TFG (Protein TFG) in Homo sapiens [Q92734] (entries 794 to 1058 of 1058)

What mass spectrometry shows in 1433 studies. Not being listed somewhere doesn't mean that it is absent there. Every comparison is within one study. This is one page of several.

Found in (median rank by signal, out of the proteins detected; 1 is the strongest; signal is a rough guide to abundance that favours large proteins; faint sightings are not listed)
- induced regulatory T cells | rank 2200 of 3500 (1 study)
- SCaBER cells | rank 2700 of 5400 (1 study)
- HLE-B3 cells | rank 2600 of 4600 (1 study)
- skull bone marrow | rank 2500 of 4300 (1 study)
- craniopharyngioma | rank 2400 of 3600 (1 study)
- MDA-MB-231-LM2 cells | rank 3200 of 5600 (1 study)
- OV231 cells | rank 3600 of 7200 (1 study)
- fibroblasts (Homo sapiens with Human betaherpesvirus 5) | rank 3700 of 6900 (1 study)
- KM12L4a cells | rank 3500 of 5600 (1 study)
- D283 Med cells | rank 4600 of 9600 (1 study)
- vertebra bone marrow | rank 3500 of 5400 (1 study)
- HEK293T cells (Homo sapiens with Severe acute respiratory syndrome coronavirus 2) | rank 3500 of 5200 (1 study)
- N/TERT-1 keratinocytes | rank 4100 of 6900 (1 study)

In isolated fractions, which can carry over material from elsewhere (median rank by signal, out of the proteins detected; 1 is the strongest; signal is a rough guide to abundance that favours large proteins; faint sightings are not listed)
- ARPE-19 cells, extracellular vesicles | rank 39 of 1700 (1 study)
- hippocampus, extracellular vesicles | rank 120 of 870 (1 study)
- fibroblasts, cytosol (Homo sapiens with Murine respirovirus) | rank 320 of 5900 (1 study)
- fibroblasts, cytosol | rank 350 of 6100 (1 study)
- caudate nucleus, extracellular vesicles | rank 140 of 840 (1 study)
- ASC52telo cells, extracellular vesicles | rank 340 of 3700 (1 study)
- HEK293F cells, cytosol | rank 320 of 2900 (1 study)
- HCT116 cells, culture medium | rank 300 of 2400 (1 study)
- vascular smooth muscle cells, extracellular vesicles | rank 390 of 3900 (1 study)
- liver, RIPA-insoluble fraction | rank 250 of 1600 (1 study)
- BxPC-3 cells, culture medium | rank 340 of 2600 (1 study)
- HEK293F cells, cytoplasm | rank 530 of 5700 (1 study)
- hippocampus, lysis buffer extract | rank 460 of 4300 (1 study)
- MCF7 cells, extracellular vesicles | rank 360 of 2600 (1 study)
- iPSC-derived cardiomyocytes, culture medium | rank 300 of 1500 (1 study)
- MDA-MB-231 cells, extracellular vesicles | rank 270 of 1200 (3 studies, 140 to 470)
- umbilical vein endothelial cells, mitochondria (Homo sapiens with Acinetobacter baumannii) | rank 400 of 2600 (1 study)
- MDA-MB-231 cells, cytosol | rank 520 of 4200 (1 study)
- IMR-90 cells, soluble fraction | rank 690 of 7100 (1 study)
- BEAS-2B cells, cytoplasm | rank 510 of 3800 (1 study)
- hippocampus, RIPA buffer extract | rank 540 of 4200 (1 study)
- prefrontal cortex, extracellular vesicles | rank 240 of 820 (1 study)
- LS1034 cells, culture medium | rank 650 of 5700 (1 study)
- HEK293 cells, culture medium | rank 440 of 2500 (1 study)
- MHCC97L cells, culture medium | rank 290 of 1100 (1 study)
- appendix, lysosome-enriched fraction | rank 410 of 2100 (1 study)
- HT-29 cells, culture medium | rank 410 of 2200 (1 study)
- pancreatic stellate cells, culture medium | rank 420 of 2100 (1 study)
- cancer-associated fibroblasts, culture medium | rank 600 of 4100 (1 study)
- Huh7 cells, culture medium | rank 350 of 1400 (1 study)
- Caco-2 cells, extracellular vesicles | rank 390 of 1700 (1 study)
- C91/PL cells, virions (Homo sapiens with Human T-lymphotropic virus 1) | rank 440 of 2100 (1 study)
- foreskin fibroblasts, cytoplasm | rank 740 of 5900 (1 study)
- brain microvascular endothelial cells, culture medium | rank 400 of 1700 (1 study)
- virions (Zaire ebolavirus with Homo sapiens) | rank 570 of 3300 (1 study)
- SUIT-2 cells, culture medium | rank 440 of 1900 (1 study)
- glioblastoma cells, culture medium | rank 490 of 2400 (1 study)
- iPSC-derived astrocytes, culture medium | rank 570 of 3100 (1 study)
- colorectal cancer cell lines, culture medium | rank 650 of 4100 (1 study)
- pancreatic cancer cell lines, culture medium | rank 660 of 4100 (1 study)
- lung cancer cell lines, culture medium | rank 670 of 4100 (1 study)
- PANC-1 cells, culture medium | rank 560 of 2800 (1 study)
- retina, lysis buffer extract | rank 710 of 4400 (1 study)
- 16HBE14o- cells, microvesicles (Homo sapiens with Mycobacteroides abscessus) | rank 730 of 4500 (1 study)
- SiHa cells, cytoplasm | rank 510 of 2200 (1 study)
- 16HBE14o- cells, microvesicles | rank 680 of 3800 (1 study)
- 3D bone model, culture medium | rank 530 of 2300 (1 study)
- MDA-MB-468 cells, culture medium | rank 560 of 2400 (1 study)
- retina, RIPA buffer extract | rank 760 of 4600 (1 study)
- SW480 cells, culture medium | rank 810 of 5100 (1 study)
- Caco-2 cells, culture medium | rank 530 of 2200 (1 study)
- HEK293F cells, nucleus | rank 820 of 5100 (1 study)
- HCT116 cells, membranes | rank 710 of 3800 (1 study)
- MIA PaCa-2 cells, culture medium | rank 590 of 2600 (1 study)
- WI-26 fibroblasts, culture medium | rank 530 of 2000 (1 study)
- Huh7 cells, cytoplasm | rank 920 of 5700 (1 study)
- HUVEC, culture medium | rank 700 of 3100 (1 study)
- HEK293T cells, extracellular vesicles | rank 730 of 3400 (2 studies, 310 to 1100)
- THP-1 cells, culture medium | rank 560 of 2000 (1 study)
- COLO 205 cells, culture medium | rank 620 of 2200 (1 study)
- iPSC-derived astrocytes, extracellular vesicles | rank 700 of 2700 (1 study)
- LoVo cells, culture medium | rank 620 of 2100 (1 study)
- HIPEC cells, extracellular vesicles | rank 670 of 2200 (1 study)
- HCT116 cells, cytoplasm | rank 770 of 3000 (2 studies, 600 to 950)
- metastatic melanoma tissue, extracellular vesicles | rank 1100 of 6000 (1 study)
- NCI-H358 tumoroids, extracellular matrix extract | rank 720 of 2500 (1 study)
- HNSCC cell lines, culture medium | rank 790 of 3000 (1 study)
- HEK293T cells, FUS droplets | rank 710 of 2400 (1 study)
- HEK293 cells, soluble fraction | rank 970 of 4300 (1 study)
- ascites, extracellular vesicles | rank 840 of 2900 (1 study)
- N/TERT keratinocytes, cell surface | rank 840 of 2800 (1 study)
- engineered vascular tissue, soluble extract | rank 1400 of 8100 (1 study)
- amniotic fluid, extracellular vesicles | rank 1000 of 4100 (2 studies, 920 to 1200)
- HEK293T cells, microsomes | rank 1300 of 6400 (1 study)
- colorectal cancer organoids, culture medium | rank 1100 of 3700 (1 study)
- PC-3 cells, extracellular vesicles | rank 1100 of 3600 (1 study)
- LNCaP cells, extracellular vesicles | rank 1100 of 3800 (1 study)
- neuroblastoma xenograft, plasma membrane | rank 1200 of 4300 (1 study)
- rhabdomyosarcoma cells, membranes | rank 1300 of 4500 (1 study)
- cerebral cortex, microvessels | rank 1500 of 6100 (1 study)

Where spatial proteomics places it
- cytosol (UniProt gives endoplasmic reticulum) | U2OS cells, NCI-H2009 cells, Flp-In 293 cells, THP-1 cells, HaCaT cells, CFBE41o- cells, A549 cells

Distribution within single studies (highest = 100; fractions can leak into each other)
- HCC70 cells 100, HCC1937 cells 76, HCC1569 cells 75, BT-549 cells 70, down to LCC2 cells 55
- BT-20 cells 100, HCC1143 cells 71, SUM149PT cells 67, T47D cells 61, down to HCC38 cells 52
- hepatocytes 100, hepatic stellate cells 63, liver sinusoidal endothelial cells 47, Kupffer cells 29
- foreskin fibroblasts 100, embryoid bodies 55, induced pluripotent stem cells 50
- SET-2 cells 100, HEL92.1.7 cells 94, RS4;11 cells 87, THP-1 cells 78, down to HL-60 cells 24
- COR-L24 cells 100, SU.86.86 cells 62, TT cells 57, KYSE-270 cells 37
- fractions of trophectoderm stem cells: whole 100, extracellular vesicles 51, nanovesicles 44
- CAL-33 cells 100, SK-N-AS cells 71, HEK293T cells 46, Jurkat cells 25
- skull 100, vertebra 84, pelvis 48
- Huh7 cells 100, SNU-387 cells 85, HuH-6 cells 70, Hep3B cells 67, down to HLE cells 24
- A431 cells 100, BLM cells 61, NCI-H1975 cells 57, NCI-H2030 cells 54, down to Jurkat cells 19
- Panc 10.05 cells 100, SW1990 cells 97, PANC-1 cells 92, AsPC-1 cells 59, down to MIA PaCa-2 cells 44
- Huh7 cells 100, SNU-387 cells 84, Huh-6 cells 69, Hep3B cells 67, down to HLE cells 24
- GIN28 cells membranes 100, GIN8 cells membranes 55, GIN31 cells membranes 55, astrocytes membranes 40
- CaOV3 cells 100, KURAMOCHI cells 88, NIH:OVCAR-3 cells 81, JHOC-5 cells 59, down to A2780 cells 35
- fractions of neural stem cells: cytosol 100, whole 97, nucleus 23
- fractions of HEK293T cells: whole 100, microsomes 64, SEC61b-positive ER membrane vesicles 43
- fractions of aorta: anion exchange early peak 100, anion exchange late peak 28, whole extract 14

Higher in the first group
- vemurafenib (24 h) vs untreated, in human A375 melanoma cells: 1.6x (n=3)
- actinomycin D + nutlin-3a vs untreated, in human A549 lung carcinoma cells (lysate): 2x (n=3)
- SARS-CoV-2 infection (24 h) vs mock, in human Calu-3 cells: 1.4x (n=3)
- day 43 vs day 0 of differentiation, in human cerebral organoids derived from stem cells: 1.4x (n=4)
- day 120 vs day 0 of differentiation, in human cerebral organoids derived from stem cells: 1.5x (n=4)
- 1 µM Compound X (18 h) vs DMSO vehicle, in primary human intrahepatic cholangiocytes grown in culture: 1.6x (n=3)
- cortical organoids (IDMA medium) vs undifferentiated iPSCs, in 10-week cortical organoids differentiated from human induced pluripotent stem cells vs human induced pluripotent stem cells (UCLiOO017-A-1 line): 1.6x (n=3)
- gefitinib-resistant HCC827/GR vs parental HCC827, in human HCC827 lung adenocarcinoma cells: 1.7x (n=3)
- day 12 of HC3X differentiation vs day 0 undifferentiated, in human induced pluripotent stem cells undergoing hepatogenic differentiation: 2x (n=4)
- day 20 of HC3X differentiation vs day 0 undifferentiated, in human induced pluripotent stem cells undergoing hepatogenic differentiation: 2.5x (n=4)
- PHD2 and GSTP1 double knockout vs control, in human HT29 colorectal cancer cells: 1.6x (n=3)
- 25 µM mitragynine (24 h) vs DMSO vehicle, in human HT-29 colorectal adenocarcinoma cells: 1.6x (n=5)
- Zika virus infection vs mock, in empty-vector control cells, in human Huh7.5 hepatoma cells transduced with lentivirus: 1.9x (n=4)
- dengue virus 2 infection vs mock, in empty-vector control cells, in human Huh7.5 hepatoma cells transduced with lentivirus: 1.9x (n=5)
- induced hepatocytes vs iPSCs, both control, in induced hepatocytes differentiated from human iPSCs in culture vs human induced pluripotent stem cells: 2x (n=5)
- day 2 vs day 0 of neuronal differentiation, in H9 human embryonic stem cells differentiating into induced neurons by NGN2 induction: 1.4x (n=2)
- day 4 vs day 0 of neuronal differentiation, in H9 human embryonic stem cells differentiating into induced neurons by NGN2 induction: 1.5x (n=2)
- day 6 vs day 0 of neuronal differentiation, in H9 human embryonic stem cells differentiating into induced neurons by NGN2 induction: 1.5x (n=2)
- day 8 vs day 0 of neuronal differentiation, in H9 human embryonic stem cells differentiating into induced neurons by NGN2 induction: 1.7x (n=2); this study has 2 more such comparisons
- day 40 neurons vs undifferentiated iPSCs, in human iPSC-derived NGN2-induced glial-free excitatory neurons (igNeurons) differentiated from iPSCs: 1.6x (n=3)
- iPSC-derived endothelial cells (day 21) vs undifferentiated iPSCs, in human iPSC-derived endothelial cells vs human induced pluripotent stem cells: 2.2x (n=3)
- day 17 of differentiation vs day 0, in human induced pluripotent stem cells differentiated into keratinocytes in culture: 2.3x (n=5)
- day 14 of neuronal differentiation vs undifferentiated iPSCs, in human KOLF2.1J iPSCs differentiated into neurons in culture: 1.7x (n=5)
- day 21 of neuronal differentiation vs undifferentiated iPSCs, in human KOLF2.1J iPSCs differentiated into neurons in culture: 1.8x (n=5)
- day 4 of differentiation vs day 0 iPSCs, in human Ff-I01 iPSCs differentiated into hepatocyte-like cells in 2D culture: 1.6x (n=2)
- day 21 of differentiation vs day 0 iPSCs, in human Ff-I01 iPSCs differentiated into hepatocyte-like cells in 2D culture: 2x (n=3)
- apical-out suspension culture vs Matrigel culture, both in differentiation medium for 6 days, in human jejunal enteroids derived from adult stem cells: 2.9x (n=4)
- MYLIP knockdown vs non-targeting control, in lysosomes isolated by Lyso-IP from human K562 CRISPRi cells (total lysosomal extract): 1.6x (n=3)
- ATP6V1E1 knockdown vs non-targeting control, in lysosomes isolated by Lyso-IP from human K562 CRISPRi cells (total lysosomal extract): 3.3x (n=3)
- chromophobe renal cell carcinoma tumour vs adjacent healthy kidney tissue, in adjacent non-tumour kidney tissue from patients with chromophobe renal cell carcinoma: 2x (n=10)
- classical Hodgkin lymphoma cells vs germinal centre B cells, in laser-microdissected cells from FFPE lymph node tissue of a patient with composite lymphoma: 2.4x (n=4, technical repeats)
- TGF-β1 (10 days) vs untreated, in human MCF10A cells: 1.5x (n=2)
- long-term estrogen-deprived (LTED) vs parental, both serum-starved and unstimulated, in human MCF7 breast cancer cells: 1.7x (n=3)
- formalin-fixed paraffin-embedded vs fresh frozen preservation, in WHO grade I meningioma tumour tissue from patients: 2.8x (n=8)
- day 59 duct-like organoids vs day 13 pancreatic progenitors, in pancreatic cells differentiated in vitro from human embryonic stem cell line HUES8: 1.4x (n=3)
- STAU1 knockdown vs control, in human RD embryonal rhabdomyosarcoma cells: 1.6x (n=3)
- palbociclib 6 days vs 2 days, in human RPE1 cells arrested in G1 with palbociclib: 1.3x (n=3)
- TNF plus cycloheximide (4 h) vs before treatment, in culture supernatant of human THP-1 cells: 1.8x (n=4)
- TNF plus cycloheximide (24 h) vs before treatment, in culture supernatant of human THP-1 cells: 1.9x (n=4)

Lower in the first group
- PeS-9 (4 µM, 48 h) vs DMSO vehicle, in human 22Rv1 prostate cancer cells: 1.6x (n=3)
- EBV infection (4 days) vs uninfected, in primary B cells isolated from human peripheral blood and cultured: 1.5x (n=3)
- EBV infection (7 days) vs uninfected, in primary B cells isolated from human peripheral blood and cultured: 1.4x (n=3)
- COVID-19 patients vs healthy controls, in high-abundance-protein-depleted serum from adult humans: 1.4x (n=7)
- adipogenic differentiation (14 days) vs undifferentiated, in human bone marrow-derived mesenchymal stromal cells expanded in culture: 3.5x (n=5)
- 3D culture vs 2D culture, in human C3A hepatocellular carcinoma cells: 1.8x (n=3)
- rosiglitazone vs solvent control, in adipocytes differentiated in culture from stromal vascular fraction cells of human subcutaneous adipose tissue: 1.6x (n=7)
- TSPAN2 overexpression vs CD63 overexpression, in extracellular vesicles from human HEK-293T cells: 2.2x (n=3)
- MLN4924 vs DMSO in cysteine-free medium, in human HEK293T cells: 1.6x (n=4)
- venetoclax-azacitidine resistant subline vs parental, in human HL-60 acute myeloid leukemia cells: 20x (n=4)
- narciclasine (24 h) vs DMSO, in human HMC3 microglial cells: 1.5x (n=3)
- day 5 vs day 0 of doxycycline-induced NGN3 differentiation, in human NGN3-inducible iPSC-derived neurons (NGN3m line) differentiated in culture: 1.7x (n=3)
- day 5 vs day 3 of doxycycline-induced NGN3 differentiation, in human NGN3-inducible iPSC-derived neurons (NGN3m line) differentiated in culture: 1.6x (n=3)
- LNCaP prostate cancer cells vs benign RWPE-1 cells, both in MEM, in human LNCaP prostate cancer cells vs human RWPE-1 benign prostate epithelial cells: 1.6x (n=3)
- co-culture with neural progenitor cells vs spheroids alone, in human MCF-7 breast cancer cells FACS-sorted from 3D spheroids: 1.3x (n=4)
- 100 nM crenolanib vs DMSO control, in human MOLM-14 acute myeloid leukemia cells: 1.3x (n=3)
- 500 nM brequinar (7 days) vs DMSO, in human PaTu-8902 pancreatic cancer cells: 1.3x (n=3)
- day 18 vs day 0 of neuronal induction, 3D culture, in human ReNcell neural stem cells differentiated into neurons: 1.6x (n=2)
- periprosthetic joint infection vs non-infectious arthroplasty failure, in sonicate fluid from arthroplasty components removed at revision surgery from people: 1.8x (n=24)
- reconditioning with whole blood vs decellularized, in tissue-engineered human veins: 1.5x (n=15)

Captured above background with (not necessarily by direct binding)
- PLIN1-APEX2 labeling vs negative control without H2O2, both with forskolin, in neutravidin pull-downs of biotinylated proteins from human adipocytes differentiated in culture from adipose-derived progenitor cells: quantified only in PLIN1 Fsk (n=3)
- APEX-KCNK3 pull-down vs YFP or empty-vector control, in streptavidin pull-downs of biotinylated proteins from human cells expressing APEX constructs: quantified only in APEX-KCNK3 (n=3)
- RAF1 catalytic domain-TurboID vs GFP-TurboID, both in full medium, in streptavidin pull-downs of biotinylated proteins from human cells with doxycycline-inducible TurboID fusions: 2.1x (n=3)
- EZH2 pull-down vs IgG control, in anti-EZH2 pull-downs from human DIPG007 diffuse midline glioma cells vs anti-IgG control pull-downs from human DIPG007 diffuse midline glioma cells: quantified only in EZH2 IP (n=3)
- FLAG-TurboID-UPF1 vs FLAG-TurboID alone, in SMG7 knockout cells, in streptavidin pull-downs of biotinylated proteins from human Flp-In T-REx 293 cells expressing FLAG-TurboID constructs: quantified only in UPF1 SMG7 KO (n=3)
- RNA4.9 sense probe vs antisense probe, in lncRNA RAP-MS pull-downs from human foreskin fibroblasts lytically infected with HCMV Toledo: quantified only in RNA4.9 sense (n=2)
- GSE1-V5 pull-down vs untagged control pull-down, both etoposide-treated, in anti-V5 pull-downs from human HAP1 cells: 2.4x (n=3)
- Kir2.1 Δ314-315 mutant BioID vs transmembrane control BioID, in BirA*-FLAG bait BioID streptavidin pull-downs from human Flp-In T-REx 293 cells: 3.4x (n=3)
- APEX-ABCC4 vs knockout cells without APEX construct, DMSO-treated, in streptavidin pull-downs of APEX-ABCC4 proximity labeling in ABCC4-knockout HEK293 cells: quantified only in ABCC4 DMSO (n=2)
- HA-miniTurboID-DPP9 S730A pull-down vs cells without bait, both with thapsigargin, in streptavidin pull-downs of biotinylated proteins from human HEK293 DPP9 knockout Flp-In T-REx cells: quantified only in mTB-DPP9 S730A bait (n=2)
- GlcNAz labeling vs no GlcNAz, in GlcNAz click-chemistry pull-downs from human HEK293T cells: 7.7x (n=3)
- anti-TOMM20 antibody vs control IgG, in antibody-guided proximity-labeling pull-downs from human HEK293T cells: 6.8x (n=3)
- full-length NTR protein bait vs eDHFR control bait, in Virotrap anti-FLAG pull-downs of particles from human HEK293T cells: 2.4x (n=3)
- APEX2-SEC12 vs APEX2 alone, in TECPR2 mutant cells, in human 293T cells expressing APEX2 alone or APEX2-tagged ER exit site components: quantified only in MUT SEC12 (n=4)
- APEX2-SEC13 vs APEX2 alone, in TECPR2 mutant cells, in human 293T cells expressing APEX2 alone or APEX2-tagged ER exit site components: quantified only in MUT SEC13 (n=4)
- APEX2-SEC16A vs APEX2 alone, in TECPR2 mutant cells, in human 293T cells expressing APEX2 alone or APEX2-tagged ER exit site components: quantified only in MUT SEC16A (n=4)
- APEX2-SEC23A vs APEX2 alone, in TECPR2 mutant cells, in human 293T cells expressing APEX2 alone or APEX2-tagged ER exit site components: quantified only in MUT SEC23A (n=4); this study has 5 more such comparisons
- APEX2-HspB2 with equimolar HspB3 vs APEX2-NLS control, in streptavidin pull-downs of biotinylated proteins from human HEK293T cells: 3.6x (n=2)
- BioID-Myc-EYA4 pull-down vs BioID-Myc alone, in streptavidin pull-downs of biotinylated proteins from human HEK293T cells expressing BioID-Myc constructs: 2.9x (n=4)
- NS4B-APEX2 induced with doxycycline vs mock, in neutravidin pull-downs of biotinylated proteins from human Flp-In T-REx HEK293T cells with inducible NS4B-APEX2: 4.7x (n=3)
- CDK5RAP2 pull-down vs no-antibody control, DMSO-treated, in centrosome-bait immunoprecipitates from iPSC-derived human neural stem cells (day 15): quantified only in CDK5RAP2 DMSO (n=4)
- CDK5RAP2 pull-down vs no-antibody control, both nocodazole-treated, in centrosome-bait immunoprecipitates from iPSC-derived human neural stem cells (day 15): quantified only in CDK5RAP2 nocodazole (n=4)
- CDK5RAP2 pull-down vs no-antibody control, in centrosome-bait immunoprecipitates from iPSC-derived human neurons (day 40): quantified only in CDK5RAP2 (n=4)
- anti-NOP14 pull-down vs isotype IgG control, DMSO-treated cells, in antibody pull-downs from DSSO-crosslinked human Jurkat cells: quantified only in NOP14 Ab, DMSO (n=4)
- anti-NOP14 pull-down vs isotype IgG control, cells treated with 10 nM vioprolide A, in antibody pull-downs from DSSO-crosslinked human Jurkat cells: quantified only in NOP14 Ab, VioA (n=4)
- Kv1.3-TurboID fusion pull-down vs non-TurboID control pull-down, in streptavidin pull-downs of biotinylated proteins from human Jurkat T cells: quantified only in Kv1.3-TurboID (n=3)
- anti-Migfilin pull-down vs control IgG pull-down, in anti-Migfilin or control IgG immunoprecipitates from human KP4 pancreatic cancer cells: quantified only in Migfilin IP (n=3)
- IFNAR1-TurboID vs Lyn11-GFP-TurboID, both with IFN-α2 for 20 min, in streptavidin pull-downs of biotinylated proteins from human MRC-5/hTERT lung fibroblasts expressing TurboID fusions: quantified only in IFNAR1 20 min (n=3)
- IFNAR2-TurboID vs Lyn11-GFP-TurboID, no IFN-α2, in streptavidin pull-downs of biotinylated proteins from human MRC-5/hTERT lung fibroblasts expressing TurboID fusions: quantified only in IFNAR2 0 min (n=3)
- IFNAR2-TurboID vs Lyn11-GFP-TurboID, both with IFN-α2 for 20 min, in streptavidin pull-downs of biotinylated proteins from human MRC-5/hTERT lung fibroblasts expressing TurboID fusions: quantified only in IFNAR2 20 min (n=3)
- IFNAR2-TurboID vs Lyn11-GFP-TurboID, both with IFN-α2 for 60 min, in streptavidin pull-downs of biotinylated proteins from human MRC-5/hTERT lung fibroblasts expressing TurboID fusions: quantified only in IFNAR2 60 min (n=3)
- MFN2 pull-down vs IgG control pull-down, in wild-type cells, in anti-MFN2 immunoprecipitations from human MShef11 embryonic stem cells vs anti-IgG control immunoprecipitations from human MShef11 embryonic stem cells: 2.5x (n=3)
- Flag-VHL pull-down vs control pull-down, in anti-FLAG pull-downs from human RCC4 cells: quantified only in Flag-VHL (n=3)
- APEX2-CCNF biotinylation with biotin-phenol vs without biotin-phenol, in streptavidin pull-downs from human SH-SY5Y cells stably expressing myc-APEX2-CCNF: quantified only in with biotin-phenol (n=3)
- anti-TBC1D4 pull-down (insulin-stimulated) vs control IgG, in anti-TBC1D4 immunoprecipitates from human skeletal muscle: 2.3x (n=4)
- Flag-Tet2CD pull-down vs empty vector pull-down, in anti-FLAG pull-downs from human SW480 colon cancer cells: quantified only in SW480 Tet2CD (n=3, technical repeats)
- FOSL1 pull-down vs control IgG, in anti-FOSL1 immunoprecipitates from in vitro differentiated human Th17 cells derived from umbilical cord blood naive CD4+ T cells: quantified only in FOSL1 IP (n=3)
- CDK11 pull-down vs rabbit IgG, DMSO-treated cells, in pull-downs from nuclear and chromatin lysates of human THP-1 cells: quantified only in CDK11 DMSO (n=3)
- CDK11 pull-down vs rabbit IgG, OTS964-treated cells, in pull-downs from nuclear and chromatin lysates of human THP-1 cells: quantified only in CDK11 OTS964 (n=3)
- FRS2-APEX2 pull-down vs FRS2-mNeonGreen no-APEX control, in serum-free medium, in streptavidin pull-downs of biotin-phenol-labeled proteins from human UW228 medulloblastoma cells expressing FRS2 fusions: 2.1x (n=3)
- ZNF436-TurboID pull-down vs GFP control pull-down, both with biotin, in streptavidin pull-downs from human embryonic stem cell-derived ventricular cardiomyocytes: quantified only in ZNF436 bait (n=2)

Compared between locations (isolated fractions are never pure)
- anion exchange early peak vs protein extract, in guanidine-HCl extracts of thoracic aortic aneurysm tissue from patients: 5.1x higher (n=3)
- anion exchange late peak vs early peak, in guanidine-HCl extracts of thoracic aortic aneurysm tissue from patients: 3x lower (n=3)
- density fraction 4 (endo-lysosomal-enriched EVs) vs fraction 1 (plasma membrane-enriched EVs), in extracellular vesicles isolated by density gradient from postmortem brain tissue of individuals with Alzheimer's disease: 1.6x lower (n=8)
- immune-enriched vs tumor-enriched cellular neighborhood, in archival FFPE triple-negative breast cancer tissue, laser-microdissected cellular neighborhoods: 1.6x lower (n=4)
- nucleus vs cytosol, resting cells, in Homo sapiens CD4+ T cells: 3.7x lower (n=3)
- membrane/organelle fraction vs cytosol, resting cells, in Homo sapiens CD4+ T cells: 3x lower (n=3)
- isolated cerebral vessels vs bulk cortical tissue, in cortical brain tissue of healthy adult humans: 3.6x lower (n=4)
- cortical plate vs ventricular zone, in microdissected layers of human developing neocortex: 2.1x lower (n=4, technical repeats)
- nucleus vs cytoplasm in mock-infected cells, in Homo sapiens cultured cells: 9x lower (n=4)
- exomeres vs extracellular vesicle pellet, 2D culture, in conditioned medium of human DiFi colorectal cancer cells: quantified only in Exomere 2D (n=3)
- supermeres vs extracellular vesicle pellet, 2D culture, in conditioned medium of human DiFi colorectal cancer cells: quantified only in Supermere 2D (n=3)
- supermeres vs extracellular vesicle pellet, 3D culture, in conditioned medium of human DiFi colorectal cancer cells: 2.5x higher (n=3)
- embryonic stem cells vs foreskin fibroblasts, in Homo sapiens: 1.9x lower (n=3)
- fibroblasts vs iPSCs, in Homo sapiens: 2x higher (n=3)
- foreskin fibroblasts vs H9 embryonic stem cells, in Homo sapiens: 1.5x higher (n=3)
- foreskin fibroblasts vs HS980 embryonic stem cells, in Homo sapiens: 1.7x higher (n=3)
- nuclear vs cytoplasmic fraction, mock-infected, in Homo sapiens foreskin fibroblasts: 6.5x lower (n=3)
- tumor cell regions vs cancer-associated fibroblast regions, in Homo sapiens: 1.8x higher (n=3)
- microsomes vs cell lysate, in human HEK293T cells expressing cleavable epitope-tagged REEP5: 1.6x lower (n=3)
- microsomes vs cell lysate, in human HEK293T cells expressing cleavable epitope-tagged SEC61b: 1.6x lower (n=3)
- HLE cells vs PH5CH hepatocytes, in Homo sapiens: 1.6x lower (n=3)
- HT-29 cells vs iPSCs, in Homo sapiens: 1.5x higher (n=3)
- HUVECs vs iPSCs, in Homo sapiens: 2.3x higher (n=3)
- neurites vs somata, wild-type ZNF804A, in Homo sapiens iPSC-derived cortical neurons: 1.6x higher (n=5)
- KURAMOCHI vs OVSAHO cells, in Homo sapiens: 1.7x higher (n=6)
- liver sinusoidal endothelial cells vs hepatocytes, in Homo sapiens: 2.1x lower (n=3)
- extracellular vesicle fraction vs soluble factor fraction, in serum-free conditioned medium of human MRC5 lung fibroblasts: 3.8x lower (n=5)
- nucleus vs whole cell input, in human neural stem cells: 4.3x lower (n=4)
- nucleus vs cytosol, in human neural stem cells: 4.4x lower (n=4)
- islets vs exocrine tissue, non-pregnant, in Homo sapiens: 1.7x lower (n=6)
- skull vs pelvis, in Homo sapiens: 2x higher (n=15)
- extruded nanovesicles vs whole cell lysate, in Homo sapiens trophectoderm stem cells: 2.6x lower (n=5)
- extracellular vesicles vs whole cell lysate, in Homo sapiens trophectoderm stem cells: 1.8x lower (n=6)
- whole adipose tissue vs stromal vascular fraction, in Homo sapiens: 1.5x higher (n=7)

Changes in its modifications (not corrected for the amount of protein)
- K103 acetylation (Q92734): HDAC3 knockout with catalytically inactive HDAC3 vs wild type, in human HAP1 cells: 1.4x lower (n=3)
- S150 phosphorylation (Q92734): vvDD-IL2 vaccinia virus infection vs mock, in human PANC-1 pancreatic carcinoma cells: 1.7x higher (n=4)
- S150 phosphorylation (Q92734): USP7 inhibitor (4 h) vs untreated, in human retinal pigment epithelial cells: 1.3x lower (n=2)
- S150 phosphorylation (Q92734): okadaic acid vs untreated, in human retinal pigment epithelial cells: 1.5x lower (n=3)
- S152 phosphorylation (Q92734): vvDD-IL2 vaccinia virus infection vs mock, in human PANC-1 pancreatic carcinoma cells: 3.2x higher (n=4)
- S152 phosphorylation (Q92734): USP7 inhibitor (4 h) vs untreated, in human retinal pigment epithelial cells: 1.5x lower (n=2)
- S152 phosphorylation (Q92734): okadaic acid vs untreated, in human retinal pigment epithelial cells: 1.4x lower (n=3)
- S153 phosphorylation (Q92734): vvDD-IL2 vaccinia virus infection vs mock, in human PANC-1 pancreatic carcinoma cells: 1.5x higher (n=4)
- S153 phosphorylation (Q92734): USP7 inhibitor (4 h) vs untreated, in human retinal pigment epithelial cells: 1.5x lower (n=2)
- S193 phosphorylation (Q92734): Salmonella infection (30 min) vs uninfected, in human HCT116 cells: 1.8x higher (n=3)
- S193 phosphorylation (Q92734): Salmonella infection (2 h) vs uninfected, in human HCT116 cells: 1.7x higher (n=3)
- S197 phosphorylation (Q92734): Salmonella infection (30 min) vs uninfected, in human HCT116 cells: 1.7x higher (n=3)
- S197 phosphorylation (Q92734): Salmonella infection (2 h) vs uninfected, in human HCT116 cells: 1.7x higher (n=3)
- S197 phosphorylation (Q92734): monkeypox virus infection (24 h) vs mock, in human foreskin fibroblast HFF-1 cells: 1.9x higher (n=5)
- S197 phosphorylation (Q92734): 2 µM rosiglitazone vs solvent control, in differentiated human SGBS adipocytes at day 12: 9.3x higher (n=4)
- T372 phosphorylation (Q92734): 10% serum (10 min) vs untreated, in human HaCaT cells: 3.5x lower (n=4)
- T393 phosphorylation (Q92734): 10% serum (10 min) vs untreated, in human cardiac myocytes (HCM) in culture: 5.1x lower (n=4)
- T393 phosphorylation (Q92734): 10% serum (10 min) vs untreated, in human DLD-1 cells: 4.1x lower (n=4)
- T393 phosphorylation (Q92734): 10% serum (10 min) vs untreated, in human ML-1 cells: 3.1x lower (n=4)